At3g12590 – Uncharacterized protein, Arabidopsis thaliana

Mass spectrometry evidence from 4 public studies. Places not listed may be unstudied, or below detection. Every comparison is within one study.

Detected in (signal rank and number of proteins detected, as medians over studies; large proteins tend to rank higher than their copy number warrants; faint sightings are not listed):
* root; no. 3400 of 6200 (2 studies, 3200 to 3500)
* whole plant; no. 6100 of 10000 (1 study)

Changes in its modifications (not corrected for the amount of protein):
* S129 and/or S142 phosphorylation (AT3G12590): phosphite vs phosphate-starved — Arabidopsis thaliana suspension cell cultures — 6.5x higher (n=3)